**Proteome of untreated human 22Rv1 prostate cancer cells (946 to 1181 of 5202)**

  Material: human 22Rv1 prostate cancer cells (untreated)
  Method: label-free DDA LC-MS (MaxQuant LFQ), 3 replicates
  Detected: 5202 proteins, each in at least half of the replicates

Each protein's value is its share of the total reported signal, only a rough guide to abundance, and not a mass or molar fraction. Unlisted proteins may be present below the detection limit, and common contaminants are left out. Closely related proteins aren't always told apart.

946. ACY1 – Aminoacylase-1 [Q03154]	0.017%
947. NDUFA13 – NADH dehydrogenase [ubiquinone] 1 alpha subcomplex subunit 13 [Q9P0J0]	0.017%
948. BANF1 – Barrier-to-autointegration factor [O75531]	0.017%
949. RECQL – ATP-dependent DNA helicase Q1 [P46063]	0.017%
950. ETF1 – Eukaryotic peptide chain release factor subunit 1 [P62495]	0.017%
951. PPP2CA – Serine/threonine-protein phosphatase 2A catalytic subunit alpha isoform [P67775]	0.017%
952. GET3 – ATPase GET3 [O43681]	0.016%
953. ACSL3 – Fatty acid CoA ligase Acsl3 [O95573]	0.016%
954. YWHAH – 14-3-3 protein eta [Q04917]	0.016%
955. CCDC47 – PAT complex subunit CCDC47 [Q96A33]	0.016%
956. CARS1 – Cysteine--tRNA ligase, cytoplasmic [P49589]	0.016%
957. VAPB – Vesicle-associated membrane protein-associated protein B/C [O95292]	0.016%
958. VIM – Vimentin [P08670]	0.016%
959. PSMD8 – 26S proteasome non-ATPase regulatory subunit 8 [P48556]	0.016%
960. UBE2M – NEDD8-conjugating enzyme Ubc12 [P61081]	0.016%
961. RPRD1B – Regulation of nuclear pre-mRNA domain-containing protein 1B [Q9NQG5]	0.016%
962. PRPS1 – Ribose-phosphate pyrophosphokinase 1 [P60891]	0.016%
963. BAZ1B – Tyrosine-protein kinase BAZ1B [Q9UIG0]	0.016%
964. ABHD14B – Putative protein-lysine deacylase ABHD14B [Q96IU4]	0.016%
965. PSME3 – Proteasome activator complex subunit 3 [P61289]	0.016%
966. NAP1L4 – Nucleosome assembly protein 1-like 4 [Q99733]	0.016%
967. SSR4 – Translocon-associated protein subunit delta [P51571]	0.016%
968. PMPCB – Mitochondrial-processing peptidase subunit beta [O75439]	0.016%
969. DHRS4 – Dehydrogenase/reductase SDR family member 4 [Q9BTZ2]	0.016%
970. AP1B1 – AP-1 complex subunit beta-1 [Q10567]	0.016%
971. EIF3M – Eukaryotic translation initiation factor 3 subunit M [Q7L2H7]	0.016%
972. EPPK1 – Epiplakin [P58107]	0.016%
973. ESYT2 – Extended synaptotagmin-2 [A0FGR8]	0.016%
974. COX6C – Cytochrome c oxidase subunit 6C [P09669]	0.016%
975. TPT1 – Translationally-controlled tumor protein [P13693]	0.016%
976. TWF1 – Twinfilin-1 [Q12792]	0.016%
977. FLOT1 – Flotillin-1 [O75955]	0.016%
978. EIF3H – Eukaryotic translation initiation factor 3 subunit H [O15372]	0.016%
979. CDK1 – Cyclin-dependent kinase 1 [P06493]	0.016%
980. MAP2K2 – Dual specificity mitogen-activated protein kinase kinase 2 [P36507]	0.016%
981. UCHL5 – Ubiquitin carboxyl-terminal hydrolase isozyme L5 [Q9Y5K5]	0.016%
982. AKR1A1 – Aldo-keto reductase family 1 member A1 [P14550]	0.016%
983. ENAH – Protein enabled homolog [Q8N8S7]	0.015%
984. SRI – Sorcin [P30626]	0.015%
985. SNX1 – Sorting nexin-1 [Q13596]	0.015%
986. SUCLA2 – Succinate--CoA ligase [ADP-forming] subunit beta, mitochondrial [Q9P2R7]	0.015%
987. OLA1 – Obg-like ATPase 1 [Q9NTK5]	0.015%
988. NDUFV1 – NADH dehydrogenase [ubiquinone] flavoprotein 1, mitochondrial [P49821]	0.015%
989. PDCD6 – Programmed cell death protein 6 [O75340]	0.015%
990. SPR – Sepiapterin reductase [P35270]	0.015%
991. PC – Pyruvate carboxylase, mitochondrial [P11498]	0.015%
992. POLR2B – DNA-directed RNA polymerase II subunit RPB2 [P30876]	0.015%
993. HNRNPDL – Heterogeneous nuclear ribonucleoprotein D-like [O14979]	0.015%
994. PCYOX1 – Prenylcysteine oxidase 1 [Q9UHG3]	0.015%
995. ZFR – Zinc finger RNA-binding protein [Q96KR1]	0.015%
996. IDH3B – Isocitrate dehydrogenase [NAD] subunit beta, mitochondrial [O43837]	0.015%
997. PNN – Pinin [Q9H307]	0.015%
998. GOLGA3 – Golgin subfamily A member 3 [Q08378]	0.015%
999. SCARB2 – Lysosome membrane protein 2 [Q14108]	0.015%
1000. SNX2 – Sorting nexin-2 [O60749]	0.015%
1001. TCOF1 – Treacle protein [Q13428]	0.015%
1002. AP1G1 – AP-1 complex subunit gamma-1 [O43747]	0.015%
1003. NIPSNAP2 – Protein NipSnap homolog 2 [O75323]	0.015%
1004. UCHL3 – Ubiquitin carboxyl-terminal hydrolase isozyme L3 [P15374]	0.015%
1005. TIPRL – TIP41-like protein [O75663]	0.015%
1006. RFC4 – Replication factor C subunit 4 [P35249]	0.015%
1007. EIF2A – Eukaryotic translation initiation factor 2A [Q9BY44]	0.015%
1008. PBRM1 – Protein polybromo-1 [Q86U86]	0.015%
1009. UBQLN2 – Ubiquilin-2 [Q9UHD9]	0.015%
1010. UQCRH – Cytochrome b-c1 complex subunit 6, mitochondrial [P07919]	0.015%
1011. UFL1 – E3 UFM1-protein ligase 1 [O94874]	0.015%
1012. UQCRFS1/UQCRFS1P1 – Cytochrome b-c1 complex subunit Rieske, mitochondrial [P47985]	0.015%
1013. MRPL15 – Large ribosomal subunit protein uL15m [Q9P015]	0.015%
1014. GRPEL1 – GrpE protein homolog 1, mitochondrial [Q9HAV7]	0.015%
1015. BUB3 – Mitotic checkpoint protein BUB3 [O43684]	0.015%
1016. PLIN3 – Perilipin-3 [O60664]	0.015%
1017. LAMP2 – Lysosome-associated membrane glycoprotein 2 [P13473]	0.015%
1018. CGN – Cingulin [Q9P2M7]	0.015%
1019. RAP1B/RAP1BL – Ras-related protein Rap-1b [P61224]	0.015%
1020. TOMM22 – Mitochondrial import receptor subunit TOM22 homolog [Q9NS69]	0.015%
1021. GNB2 – Guanine nucleotide-binding protein G(I)/G(S)/G(T) subunit beta-2 [P62879]	0.015%
1022. NDUFA10 – NADH dehydrogenase [ubiquinone] 1 alpha subcomplex subunit 10, mitochondrial [O95299]	0.015%
1023. IGF2BP3 – Insulin-like growth factor 2 mRNA-binding protein 3 [O00425]	0.015%
1024. PDCD11 – Protein RRP5 homolog [Q14690]	0.015%
1025. CHTOP – Chromatin target of PRMT1 protein [Q9Y3Y2]	0.015%
1026. VPS26A – Vacuolar protein sorting-associated protein 26A [O75436]	0.015%
1027. LARS2 – Leucine--tRNA ligase, mitochondrial [Q15031]	0.015%
1028. NOLC1 – Nucleolar and coiled-body phosphoprotein 1 [Q14978]	0.015%
1029. MACF1 – Microtubule-actin cross-linking factor 1, isoforms 1/2/3/4/5 [Q9UPN3]	0.015%
1030. CAPZA2 – F-actin-capping protein subunit alpha-2 [P47755]	0.015%
1031. MAD1L1 – Mitotic spindle assembly checkpoint protein MAD1 [Q9Y6D9]	0.015%
1032. TJP1 – Tight junction protein 1 [Q07157]	0.015%
1033. CPSF6 – Cleavage and polyadenylation specificity factor subunit 6 [Q16630]	0.015%
1034. RAB21 – Ras-related protein Rab-21 [Q9UL25]	0.015%
1035. G6PD – Glucose-6-phosphate 1-dehydrogenase [P11413]	0.015%
1036. MAGED2 – Melanoma-associated antigen D2 [Q9UNF1]	0.015%
1037. STOM – Stomatin [P27105]	0.015%
1038. ALCAM – CD166 antigen [Q13740]	0.015%
1039. CNOT6L/CNOT6 – CCR4-NOT transcription complex subunit 6-like [Q96LI5]	0.015%
1040. HACD3 – Very-long-chain (3R)-3-hydroxyacyl-CoA dehydratase 3 [Q9P035]	0.015%
1041. SPCS2 – Signal peptidase complex subunit 2 [Q15005]	0.015%
1042. LSS – Lanosterol synthase [P48449]	0.014%
1043. OXSR1 – Serine/threonine-protein kinase OSR1 [O95747]	0.014%
1044. SUN2 – SUN domain-containing protein 2 [Q9UH99]	0.014%
1045. PSMB4 – Proteasome subunit beta type-4 [P28070]	0.014%
1046. GFM1 – Elongation factor G, mitochondrial [Q96RP9]	0.014%
1047. DDX27 – Probable ATP-dependent RNA helicase DDX27 [Q96GQ7]	0.014%
1048. AP2M1 – AP-2 complex subunit mu [Q96CW1]	0.014%
1049. NDUFB10 – NADH dehydrogenase [ubiquinone] 1 beta subcomplex subunit 10 [O96000]	0.014%
1050. TSFM – Elongation factor Ts, mitochondrial [P43897]	0.014%
1051. TMEM205 – Transmembrane protein 205 [Q6UW68]	0.014%
1052. TXNDC17 – Thioredoxin domain-containing protein 17 [Q9BRA2]	0.014%
1053. SAE1 – SUMO-activating enzyme subunit 1 [Q9UBE0]	0.014%
1054. PGM2 – Phosphopentomutase [Q96G03]	0.014%
1055. DIS3 – Exosome complex exonuclease RRP44 [Q9Y2L1]	0.014%
1056. CAMK2D – Calcium/calmodulin-dependent protein kinase type II subunit delta [Q13557]	0.014%
1057. FLII – Protein flightless-1 homolog [Q13045]	0.014%
1058. DPP3 – Dipeptidyl peptidase 3 [Q9NY33]	0.014%
1059. CRIP1 – Cysteine-rich protein 1 [P50238]	0.014%
1060. SON – Protein SON [P18583]	0.014%
1061. SBDS – Ribosome maturation protein SBDS [Q9Y3A5]	0.014%
1062. PYCR2 – Pyrroline-5-carboxylate reductase 2 [Q96C36]	0.014%
1063. GOLGA2 – Golgin subfamily A member 2 [Q08379]	0.014%
1064. DPYSL3 – Dihydropyrimidinase-related protein 3 [Q14195]	0.014%
1065. PTGES3 – Prostaglandin E synthase 3 [Q15185]	0.014%
1066. EIF4A2 – Eukaryotic initiation factor 4A-II [Q14240]	0.014%
1067. CTPS1 – CTP synthase 1 [P17812]	0.014%
1068. XPOT – Exportin-T [O43592]	0.014%
1069. AP3D1 – AP-3 complex subunit delta-1 [O14617]	0.014%
1070. BZW2 – eIF5-mimic protein 1 [Q9Y6E2]	0.014%
1071. PLOD3 – Multifunctional procollagen lysine hydroxylase and glycosyltransferase LH3 [O60568]	0.014%
1072. DECR2 – Peroxisomal 2,4-dienoyl-CoA reductase [(3E)-enoyl-CoA-producing] [Q9NUI1]	0.014%
1073. GTF3C1 – General transcription factor 3C polypeptide 1 [Q12789]	0.014%
1074. PDLIM5 – PDZ and LIM domain protein 5 [Q96HC4]	0.014%
1075. AKR7A2 – Aflatoxin B1 aldehyde reductase member 2 [O43488]	0.014%
1076. CIRBP – Cold-inducible RNA-binding protein [Q14011]	0.014%
1077. TARS2 – Threonine--tRNA ligase, mitochondrial [Q9BW92]	0.014%
1078. DCTN2 – Dynactin subunit 2 [Q13561]	0.014%
1079. PTGES2 – Prostaglandin E synthase 2 [Q9H7Z7]	0.014%
1080. BLMH – Bleomycin hydrolase [Q13867]	0.014%
1081. AGK – Acylglycerol kinase, mitochondrial [Q53H12]	0.014%
1082. LRRFIP1 – Leucine-rich repeat flightless-interacting protein 1 [Q32MZ4]	0.014%
1083. TMEM43 – Transmembrane protein 43 [Q9BTV4]	0.014%
1084. SRSF5 – Serine/arginine-rich splicing factor 5 [Q13243]	0.014%
1085. DNAJA1 – DnaJ homolog subfamily A member 1 [P31689]	0.014%
1086. TES – Testin [Q9UGI8]	0.014%
1087. LMAN1 – Protein ERGIC-53 [P49257]	0.014%
1088. HMGCS1 – Hydroxymethylglutaryl-CoA synthase, cytoplasmic [Q01581]	0.014%
1089. SMPDL3A – Cyclic GMP-AMP phosphodiesterase SMPDL3A [Q92484]	0.014%
1090. CLINT1 – Clathrin interactor 1 [Q14677]	0.013%
1091. CSDE1 – Cold shock domain-containing protein E1 [O75534]	0.013%
1092. VAT1 – Synaptic vesicle membrane protein VAT-1 homolog [Q99536]	0.013%
1093. PFDN2 – Prefoldin subunit 2 [Q9UHV9]	0.013%
1094. SMC2 – Structural maintenance of chromosomes protein 2 [O95347]	0.013%
1095. POR – NADPH--cytochrome P450 reductase [P16435]	0.013%
1096. STAU1 – Double-stranded RNA-binding protein Staufen homolog 1 [O95793]	0.013%
1097. BASP1 – Brain acid soluble protein 1 [P80723]	0.013%
1098. MTA1 – Metastasis-associated protein MTA1 [Q13330]	0.013%
1099. ADK – Adenosine kinase [P55263]	0.013%
1100. DDX23 – Probable ATP-dependent RNA helicase DDX23 [Q9BUQ8]	0.013%
1101. AAAS – Aladin [Q9NRG9]	0.013%
1102. HINT2 – Adenosine 5'-monophosphoramidase HINT2 [Q9BX68]	0.013%
1103. DYNC1LI1 – Cytoplasmic dynein 1 light intermediate chain 1 [Q9Y6G9]	0.013%
1104. NOMO1 – BOS complex subunit NOMO1 [Q15155]	0.013%
1105. DAZAP1 – DAZ-associated protein 1 [Q96EP5]	0.013%
1106. GMPPB – Mannose-1-phosphate guanylyltransferase catalytic subunit beta [Q9Y5P6]	0.013%
1107. BLVRA – Biliverdin reductase A [P53004]	0.013%
1108. MRPS27 – Small ribosomal subunit protein mS27 [Q92552]	0.013%
1109. SMC4 – Structural maintenance of chromosomes protein 4 [Q9NTJ3]	0.013%
1110. ATP1B1 – Sodium/potassium-transporting ATPase subunit beta-1 [P05026]	0.013%
1111. NIT2 – Omega-amidase NIT2 [Q9NQR4]	0.013%
1112. HEATR1 – HEAT repeat-containing protein 1 [Q9H583]	0.013%
1113. DNAJC9 – DnaJ homolog subfamily C member 9 [Q8WXX5]	0.013%
1114. SPAG9 – C-Jun-amino-terminal kinase-interacting protein 4 [O60271]	0.013%
1115. SNX27 – Sorting nexin-27 [Q96L92]	0.013%
1116. NT5DC2 – 5'-nucleotidase domain-containing protein 2 [Q9H857]	0.013%
1117. TFAM – Transcription factor A, mitochondrial [Q00059]	0.013%
1118. DCTPP1 – dCTP pyrophosphatase 1 [Q9H773]	0.013%
1119. SEC23B – Protein transport protein Sec23B [Q15437]	0.013%
1120. CALD1 – Caldesmon [Q05682]	0.013%
1121. RBM4 – RNA-binding protein 4 [Q9BWF3]	0.013%
1122. SNW1 – SNW domain-containing protein 1 [Q13573]	0.013%
1123. GPS1 – COP9 signalosome complex subunit 1 [Q13098]	0.013%
1124. DNAJC13 – DnaJ homolog subfamily C member 13 [O75165]	0.013%
1125. ISOC1 – Isochorismatase domain-containing protein 1 [Q96CN7]	0.013%
1126. PFKFB2 – 6-phosphofructo-2-kinase/fructose-2,6-bisphosphatase 2 [O60825]	0.013%
1127. PHIP – PH-interacting protein [Q8WWQ0]	0.013%
1128. TMED9 – Transmembrane emp24 domain-containing protein 9 [Q9BVK6]	0.013%
1129. FECH – Ferrochelatase, mitochondrial [P22830]	0.013%
1130. XPNPEP1 – Xaa-Pro aminopeptidase 1 [Q9NQW7]	0.013%
1131. COPE – Coatomer subunit epsilon [O14579]	0.013%
1132. PFAS – Phosphoribosylformylglycinamidine synthase [O15067]	0.013%
1133. FOXA1 – Hepatocyte nuclear factor 3-alpha [P55317]	0.013%
1134. DPM1 – Dolichol-phosphate mannosyltransferase subunit 1 [O60762]	0.013%
1135. ESRP1 – Epithelial splicing regulatory protein 1 [Q6NXG1]	0.013%
1136. RRP12 – RRP12-like protein [Q5JTH9]	0.013%
1137. CHCHD3 – MICOS complex subunit MIC19 [Q9NX63]	0.013%
1138. TRRAP – Transformation/transcription domain-associated protein [Q9Y4A5]	0.013%
1139. PDCD5 – Programmed cell death protein 5 [O14737]	0.013%
1140. DDX42 – ATP-dependent RNA helicase DDX42 [Q86XP3]	0.013%
1141. VBP1 – Prefoldin subunit 3 [P61758]	0.013%
1142. OXCT1 – Succinyl-CoA:3-ketoacid coenzyme A transferase 1, mitochondrial [P55809]	0.013%
1143. PRMT5 – Protein arginine N-methyltransferase 5 [O14744]	0.013%
1144. CCAR1 – Cell division cycle and apoptosis regulator protein 1 [Q8IX12]	0.013%
1145. HDHD5 – Haloacid dehalogenase-like hydrolase domain-containing 5 [Q9BXW7]	0.013%
1146. MAP2 – Microtubule-associated protein 2 [P11137]	0.013%
1147. ECI2 – Enoyl-CoA delta isomerase 2 [O75521]	0.013%
1148. SNRNP40 – U5 small nuclear ribonucleoprotein 40 kDa protein [Q96DI7]	0.013%
1149. TCERG1 – Transcription elongation regulator 1 [O14776]	0.013%
1150. ACADS – Short-chain specific acyl-CoA dehydrogenase, mitochondrial [P16219]	0.012%
1151. RDX – Radixin [P35241]	0.012%
1152. BRIX1 – Ribosome biogenesis protein BRX1 homolog [Q8TDN6]	0.012%
1153. DNAJB11 – DnaJ homolog subfamily B member 11 [Q9UBS4]	0.012%
1154. CUL3 – Cullin-3 [Q13618]	0.012%
1155. AQR – RNA helicase aquarius [O60306]	0.012%
1156. PSMB3 – Proteasome subunit beta type-3 [P49720]	0.012%
1157. S100A13 – Protein S100-A13 [Q99584]	0.012%
1158. LBR – Delta(14)-sterol reductase LBR [Q14739]	0.012%
1159. DHX36 – ATP-dependent DNA/RNA helicase DHX36 [Q9H2U1]	0.012%
1160. SRM – Spermidine synthase [P19623]	0.012%
1161. MMUT – Methylmalonyl-CoA mutase, mitochondrial [P22033]	0.012%
1162. CRYZ – Quinone oxidoreductase [Q08257]	0.012%
1163. EIF2AK2 – Interferon-induced, double-stranded RNA-activated protein kinase [P19525]	0.012%
1164. PTCD3 – Small ribosomal subunit protein mS39 [Q96EY7]	0.012%
1165. GNL3 – Guanine nucleotide-binding protein-like 3 [Q9BVP2]	0.012%
1166. NDUFA6 – NADH dehydrogenase [ubiquinone] 1 alpha subcomplex subunit 6 [P56556]	0.012%
1167. ERGIC1 – Endoplasmic reticulum-Golgi intermediate compartment protein 1 [Q969X5]	0.012%
1168. RAB13 – Ras-related protein Rab-13 [P51153]	0.012%
1169. MAPK1 – Mitogen-activated protein kinase 1 [P28482]	0.012%
1170. STXBP2 – Syntaxin-binding protein 2 [Q15833]	0.012%
1171. LACTB2 – Endoribonuclease LACTB2 [Q53H82]	0.012%
1172. SCFD1 – Sec1 family domain-containing protein 1 [Q8WVM8]	0.012%
1173. CELF1 – CUGBP Elav-like family member 1 [Q92879]	0.012%
1174. NAE1 – NEDD8-activating enzyme E1 regulatory subunit [Q13564]	0.012%
1175. USP9X – Ubiquitin carboxyl-terminal hydrolase 9X [Q93008]	0.012%
1176. TMA7/TMA7B – Translation machinery-associated protein 7 [Q9Y2S6]	0.012%
1177. ARL8A – ADP-ribosylation factor-like protein 8A [Q96BM9]	0.012%
1178. EIF6 – Eukaryotic translation initiation factor 6 [P56537]	0.012%
1179. NUCB2 – Nucleobindin-2 [P80303]	0.012%
1180. GTPBP4 – GTP-binding protein 4 [Q9BZE4]	0.012%
1181. TNKS1BP1 – 182 kDa tankyrase-1-binding protein [Q9C0C2]	0.012%